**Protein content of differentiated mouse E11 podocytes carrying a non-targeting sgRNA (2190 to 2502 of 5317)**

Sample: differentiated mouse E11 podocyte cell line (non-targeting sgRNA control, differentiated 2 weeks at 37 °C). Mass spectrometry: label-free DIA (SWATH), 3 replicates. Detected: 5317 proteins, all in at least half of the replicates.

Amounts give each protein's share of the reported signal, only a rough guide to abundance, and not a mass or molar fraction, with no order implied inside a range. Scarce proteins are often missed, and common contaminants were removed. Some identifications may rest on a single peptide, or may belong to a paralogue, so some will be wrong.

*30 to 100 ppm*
gene,protein_name
Aaas,Aladin
Actr10,Actin-related protein 10
Acyp1,Acylphosphatase-1
Add1,Alpha-adducin
Adgb,Androglobin
Adprh,ADP-ribosylhydrolase ARH1
Afg1l,AFG1-like ATPase
Afg2a,ATPase family gene 2 protein homolog A
Afg3l1,Mitochondrial inner membrane m-AAA protease component AFG3L1
Akap8,A-kinase anchor protein 8
Aldh3b1,Aldehyde dehydrogenase family 3 member B1
Alg10b,"Dol-P-Glc:Glc(2)Man(9)GlcNAc(2)-PP-Dol alpha-1,2-glucosyltransferase"
Amotl2,Angiomotin-like protein 2
Ankh,Mineralization regulator ANKH
Aqr,RNA helicase aquarius
Arglu1,Arginine and glutamate-rich protein 1
Arhgef7,Rho guanine nucleotide exchange factor 7
Arid1b,AT-rich interactive domain-containing protein 1B
Arpin,Arpin
Asf1a/Asf1b,Histone chaperone ASF1A
Atg3,Ubiquitin-like-conjugating enzyme ATG3
Atp2a3,Sarcoplasmic/endoplasmic reticulum calcium ATPase 3
Atp6v1d,V-type proton ATPase subunit D
Atp6v1h,V-type proton ATPase subunit H
Axl,Tyrosine-protein kinase receptor UFO
Babam1,BRISC and BRCA1-A complex member 1
Babam2,BRISC and BRCA1-A complex member 2
Bcas2,Pre-mRNA-splicing factor SPF27
Bcat2,"Branched-chain-amino-acid aminotransferase, mitochondrial"
Bcl2l13,Bcl-2-like protein 13
Birc6,Dual E2 ubiquitin-conjugating enzyme/E3 ubiquitin-protein ligase BIRC6
Bles03,UPF0696 protein C11orf68 homolog
Bnip1,Vesicle transport protein SEC20
Bola1,BolA-like protein 1
Bpnt1,"3'(2'),5'-bisphosphate nucleotidase 1"
Brd3/Brd4,Bromodomain-containing protein 3
Capn1,Calpain-1 catalytic subunit
Casp8,Caspase-8
Cbx1,Chromobox protein homolog 1
Cd14,Monocyte differentiation antigen CD14
Cdc42bpb,Serine/threonine-protein kinase MRCK beta
Cdk11b,Cyclin-dependent kinase 11B
Cdk9,Cyclin-dependent kinase 9
Cenpv,Centromere protein V
Cfap20,Cilia- and flagella-associated protein 20
Cfdp1,Craniofacial development protein 1
Champ1,Chromosome alignment-maintaining phosphoprotein 1
Chmp3,Charged multivesicular body protein 3
Chp1,Calcineurin B homologous protein 1
Ciapin1,Anamorsin
Clcn3/Clcn4/Clcn5,H(+)/Cl(-) exchange transporter 3
Clpx,"ATP-dependent clpX-like chaperone, mitochondrial"
Cnot3,CCR4-NOT transcription complex subunit 3
Cobll1,Cordon-bleu protein-like 1
Commd3,COMM domain-containing protein 3
Cstf1,Cleavage stimulation factor subunit 1
Ctnna2,Catenin alpha-2
Cux1,Homeobox protein cut-like 1
Cystm1,Cysteine-rich and transmembrane domain-containing protein 1
Dap3,Small ribosomal subunit protein mS29
Dcaf13,DDB1- and CUL4-associated factor 13
Dhrs7,Dehydrogenase/reductase SDR family member 7
Dnajc11,DnaJ homolog subfamily C member 11
Dnajc13,DnaJ heat shock protein family (Hsp40) member C13
Dnajc7,DnaJ homolog subfamily C member 7
Dock1,Dedicator of cytokinesis protein 1
Dpf2,Zinc finger protein ubi-d4
Dysf,Dysferlin
Ei24,Etoposide-induced protein 2.4
Emb,Embigin
Emc4,ER membrane protein complex subunit 4
Emg1,Ribosomal RNA small subunit methyltransferase NEP1
Enah,Protein enabled homolog
Endod1,Endonuclease domain-containing 1 protein
Enpep,Glutamyl aminopeptidase
Eps15l1,Epidermal growth factor receptor substrate 15-like 1
Ethe1,"Persulfide dioxygenase ETHE1, mitochondrial"
F11r,Junctional adhesion molecule A
Fam98a/Fam98b,Protein FAM98A
Fermt3,Fermitin family homolog 3
Fhip2a,FHF complex subunit HOOK interacting protein 2A
Fhl1,Four and a half LIM domains protein 1
Fndc3b,Fibronectin type III domain-containing protein 3B
Fstl1,Follistatin-related protein 1
Fuca1,Tissue alpha-L-fucosidase
G6pc3,Glucose-6-phosphatase 3
Galk1,Galactokinase
Gatad2a,Transcriptional repressor p66 alpha
Get1,Guided entry of tail-anchored proteins factor 1
Gfpt1,Glutamine--fructose-6-phosphate aminotransferase [isomerizing] 1
Gga1,ADP-ribosylation factor-binding protein GGA1
Gk,Glycerol kinase
Gla,Alpha-galactosidase A
Glrx,Glutaredoxin-1
Gmppb,Mannose-1-phosphate guanylyltransferase catalytic subunit beta
Golga7,Golgin subfamily A member 7
Grsf1,G-rich sequence factor 1
Grwd1,Glutamate-rich WD repeat-containing protein 1
Gstm5,Glutathione S-transferase Mu 5
Gstz1,Maleylacetoacetate isomerase
Hat1,Histone acetyltransferase type B catalytic subunit
Hdgfl2,Hepatoma-derived growth factor-related protein 2
Hdhd2,Haloacid dehalogenase-like hydrolase domain-containing protein 2
Hdhd3,Haloacid dehalogenase-like hydrolase domain-containing protein 3
Heatr3,HEAT repeat-containing protein 3
Hgs,Hepatocyte growth factor-regulated tyrosine kinase substrate
Hgsnat,Heparan-alpha-glucosaminide N-acetyltransferase
Hmgn5,High mobility group nucleosome-binding domain-containing protein 5
Hnrnph3,Heterogeneous nuclear ribonucleoprotein H3
Hspb8,Heat shock protein beta-8
Igbp1,Immunoglobulin-binding protein 1
Ik,Protein Red
Il6st,Interleukin-6 receptor subunit beta
Isoc1,Isochorismatase domain-containing protein 1
Itgb5,Integrin beta-5
Jup,Junction plakoglobin
Kdm1a,Lysine-specific histone demethylase 1A
Kirrel1,Kin of IRRE-like protein 1
Klc2,Kinesin light chain 2
Larp7,La-related protein 7
Lilrb4b/Lilrb4a,Leukocyte immunoglobulin-like receptor subfamily B member 4B
Lonp2,"Lon protease homolog 2, peroxisomal"
Lpcat1,Lysophosphatidylcholine acyltransferase 1
Lrrfip1,Leucine-rich repeat flightless-interacting protein 1
Lsm14a,Protein LSM14 homolog A
Lss,Lanosterol synthase
Lzic,Protein LZIC
Map6,Microtubule-associated protein 6
Mapre3,Microtubule-associated protein RP/EB family member 3
Mau2,MAU2 chromatid cohesion factor homolog
Mcfd2,Multiple coagulation factor deficiency protein 2 homolog
Mgat2,"Alpha-1,6-mannosyl-glycoprotein 2-beta-N-acetylglucosaminyltransferase"
Mia3,Transport and Golgi organization protein 1 homolog
Micos10,MICOS complex subunit Mic10
Micu1,"Calcium uptake protein 1, mitochondrial"
Mon2,Protein MON2 homolog
Mpst,3-mercaptopyruvate sulfurtransferase
Mre11,Double-strand break repair protein MRE11
Mrpl22,Large ribosomal subunit protein uL22m
Mrpl33,Large ribosomal subunit protein bL33m
Mrpl4,Large ribosomal subunit protein uL4m
Mrpl47,Large ribosomal subunit protein uL29m
Mrpl55,Large ribosomal subunit protein mL55
Mrps21,Small ribosomal subunit protein bS21m
Mrps30,Large ribosomal subunit protein mL65
Mrps9,Small ribosomal subunit protein uS9m
Msh2,DNA mismatch repair protein Msh2
Mxra8,Matrix remodeling-associated protein 8
Mycbp,c-Myc-binding protein
Myo1d,Unconventional myosin-Id
Naa25,"N-alpha-acetyltransferase 25, NatB auxiliary subunit"
Nae1,NEDD8-activating enzyme E1 regulatory subunit
Napg,Gamma-soluble NSF attachment protein
Ncapd2,Condensin complex subunit 1
Ndrg1,Protein NDRG1
Ndufa11,NADH dehydrogenase [ubiquinone] 1 alpha subcomplex subunit 11
Ndufb1,NADH dehydrogenase [ubiquinone] 1 beta subcomplex subunit 1
Nedd4l,E3 ubiquitin-protein ligase NEDD4-like
Niban1,Protein Niban 1
Nip7,60S ribosome subunit biogenesis protein NIP7 homolog
Nit2,Omega-amidase NIT2
Noc4l,Nucleolar complex protein 4 homolog
Nploc4,Nuclear protein localization protein 4 homolog
Nt5c,"5'(3')-deoxyribonucleotidase, cytosolic type"
Nt5dc3,5'-nucleotidase domain-containing protein 3
Nudt3,Diphosphoinositol polyphosphate phosphohydrolase 1
Nup153,Nuclear pore complex protein Nup153
Nup35,Nucleoporin NUP35
Nup54,Nuclear pore complex protein Nup54
Nxf1,Nuclear RNA export factor 1
Oga,Protein O-GlcNAcase
Ogt,UDP-N-acetylglucosamine--peptide N-acetylglucosaminyltransferase 110 kDa subunit
Opa3,Optic atrophy 3 protein homolog
Oxsr1,Serine/threonine-protein kinase OSR1
Paip1,Polyadenylate-binding protein-interacting protein 1
Pam16,Mitochondrial import inner membrane translocase subunit TIM16
Pcbd2,Pterin-4-alpha-carbinolamine dehydratase 2
Pcyt1a,Choline-phosphate cytidylyltransferase A
Pdcd11,Protein RRP5 homolog
Pdk3,"[Pyruvate dehydrogenase (acetyl-transferring)] kinase isozyme 3, mitochondrial"
Pdxk,Pyridoxal kinase
Pdzd8,PDZ domain-containing protein 8
Pex14,Peroxisomal membrane protein PEX14
Pfdn5,Prefoldin subunit 5
Pfkfb2,"6-phosphofructo-2-kinase/fructose-2,6-bisphosphatase 2"
Pgm2,Phosphopentomutase
Phldb2,Pleckstrin homology-like domain family B member 2
Phpt1,14 kDa phosphohistidine phosphatase
Pik3ap1,Phosphoinositide 3-kinase adapter protein 1
Pitpna,Phosphatidylinositol transfer protein alpha isoform
Pkn1/Pkn2/Pkn3,Serine/threonine-protein kinase N1
Pno1,RNA-binding protein PNO1
Podxl,Podocalyxin
Pofut1,GDP-fucose protein O-fucosyltransferase 1
Polr1c,DNA-directed RNA polymerases I and III subunit RPAC1
Ppp2r5c,Serine/threonine-protein phosphatase 2A 56 kDa regulatory subunit gamma isoform
Ppp6r3,Serine/threonine-protein phosphatase 6 regulatory subunit 3
Prkaa1,5'-AMP-activated protein kinase catalytic subunit alpha-1
Prp4k,Serine/threonine-protein kinase PRP4 homolog
Prpf38b,Pre-mRNA-splicing factor 38B
Prrc2a,Protein PRRC2A
Ptbp3,Polypyrimidine tract-binding protein 3
Ptcd3,Small ribosomal subunit protein mS39
Ptpn23,Tyrosine-protein phosphatase non-receptor type 23
Rab32,Ras-related protein Rab-32
Rab5b,Ras-related protein Rab-5B
Rab6b,Ras-related protein Rab-6B
Rabgap1,Rab GTPase-activating protein 1
Rad50,DNA repair protein RAD50
Rae1,mRNA export factor
Raf1,RAF proto-oncogene serine/threonine-protein kinase
Rai14,Ankycorbin
Rbbp9,Serine hydrolase RBBP9
Rbm4,RNA-binding protein 4
Rdh11,Retinol dehydrogenase 11
Rnaset2a/Rnaset2b,Ribonuclease T2-A
Rnf185,E3 ubiquitin-protein ligase RNF185
Rnpep,Aminopeptidase B
Rock2,Rho-associated protein kinase 2
Rpa2,Replication protein A 32 kDa subunit
Rpl29,Large ribosomal subunit protein eL29
Rrp12,RRP12-like protein
Rrp9,U3 small nucleolar RNA-interacting protein 2
Rrs1,Ribosome biogenesis regulatory protein homolog
Scamp1,Secretory carrier-associated membrane protein 1
Sccpdh,Saccharopine dehydrogenase-like oxidoreductase
Scrib,Protein scribble homolog
Sec24a,Protein transport protein Sec24A
Sec24b,"Sec24-related gene family, member B (S. cerevisiae)"
Sec24c,"Sec24-related gene family, member C (S. cerevisiae)"
Septin9,Septin-9
Serhl,Serine hydrolase-like protein
Sf3b4,Splicing factor 3B subunit 4
Sf3b5,Splicing factor 3B subunit 5
Slc25a10,Mitochondrial dicarboxylate carrier
Slc25a17,Peroxisomal membrane protein PMP34
Smarcd1/Smarcd3/Smarcd2,SWI/SNF-related matrix-associated actin-dependent regulator of chromatin subfamily D member 1
Smarce1,SWI/SNF-related matrix-associated actin-dependent regulator of chromatin subfamily E member 1
Snap23,Synaptosomal-associated protein 23
Snrnp27,U4/U6.U5 small nuclear ribonucleoprotein 27 kDa protein
Snx1,Sorting nexin-1
Snx5,Sorting nexin-5
Snx6,Sorting nexin-6
Spag9,C-Jun-amino-terminal kinase-interacting protein 4
Spart,Spartin
Specc1,Cytospin-B
Srp54,Signal recognition particle subunit SRP54
Srp68,Signal recognition particle subunit SRP68
Stard3nl,STARD3 N-terminal-like protein
Stim1,Stromal interaction molecule 1
Ston1,Stonin-1
Strn3,Striatin-3
Stx5,Syntaxin-5
Stxbp1,Syntaxin-binding protein 1
Sumf2,Inactive C-alpha-formylglycine-generating enzyme 2
Sun1,SUN domain-containing protein 1
Suox,"Sulfite oxidase, mitochondrial"
Supt4h1a/Supt4h1b,Transcription elongation factor SPT4-A
Supt5h,Transcription elongation factor SPT5
Supt6h,Transcription elongation factor SPT6
Supv3l1,"ATP-dependent RNA helicase SUPV3L1, mitochondrial"
Surf1,Surfeit locus protein 1
Synpo,Synaptopodin
Syvn1,E3 ubiquitin-protein ligase synoviolin
Tax1bp3,Tax1-binding protein 3
Tbl3,Transducin beta-like protein 3
Thada,tRNA (32-2'-O)-methyltransferase regulator THADA
Thoc6,THO complex subunit 6 homolog
Thumpd3,tRNA (guanine(6)-N(2))-methyltransferase THUMP3
Tial1,Nucleolysin TIAR
Tmem160,Transmembrane protein 160
Tmem209,Transmembrane protein 209
Tmem214,Transmembrane protein 214
Tmem9b,Transmembrane protein 9B
Tmx1,Thioredoxin-related transmembrane protein 1
Tns3/Tns2,Tensin-3
Tom1,Target of Myb1 membrane trafficking protein
Trip12,E3 ubiquitin-protein ligase TRIP12
Trnt1,"CCA tRNA nucleotidyltransferase 1, mitochondrial"
Trrap,Transformation/transcription domain-associated protein
Tspan6,Tetraspanin-6
Ttc1,Tetratricopeptide repeat protein 1
Tubb2b,Tubulin beta-2B chain
Txndc9,Thioredoxin domain-containing protein 9
Uba6,Ubiquitin-like modifier-activating enzyme 6
Ube2z,Ubiquitin-conjugating enzyme E2 Z
Ubqln2,Ubiquilin-2
Ubxn4,UBX domain-containing protein 4
Uckl1,Uridine-cytidine kinase-like 1
Ugt1a6/Ugt1a7,UDP-glucuronosyltransferase 1A6
Ugt1a7,UDP-glucuronosyltransferase 1A7
Unc119b,Protein unc-119 homolog B
Uqcc1,Ubiquinol-cytochrome c reductase complex assembly factor 1
Usp10,Ubiquitin carboxyl-terminal hydrolase 10
Usp15,Ubiquitin carboxyl-terminal hydrolase 15
Vamp3/Vamp2,Vesicle-associated membrane protein 3
Vps36,Vacuolar protein-sorting-associated protein 36
Vti1b,Vesicle transport through interaction with t-SNAREs homolog 1B
Wasf2,Actin-binding protein WASF2
Washc5,WASH complex subunit 5
Wdr18,WD repeat-containing protein 18
Wdr3,WD repeat-containing protein 3
Wdr5,WD repeat-containing protein 5
Wdr75,WD repeat-containing protein 75
Wfs1,Wolframin
Xrcc6,X-ray repair cross-complementing protein 6
Yes1,Tyrosine-protein kinase Yes
Yipf4,Protein YIPF4
Ykt6,Synaptobrevin homolog YKT6
Ythdf3,YTH domain-containing family protein 3
Zbtb20,Zinc finger and BTB domain-containing protein 20
Zc3hav1,Zinc finger CCCH-type antiviral protein 1
Zfpl1,Zinc finger protein-like 1